Caveolae-associated protein 1a (cavin1a), Danio rerio

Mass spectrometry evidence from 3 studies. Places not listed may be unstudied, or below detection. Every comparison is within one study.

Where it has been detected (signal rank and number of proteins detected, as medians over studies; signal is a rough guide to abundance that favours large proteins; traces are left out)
- atrium | #460 of 5300 (1 study)
- ventricle | #880 of 5000 (1 study)
- larva | #1400 of 6000 (1 study)
- embryo | #2700 of 7700 (1 study)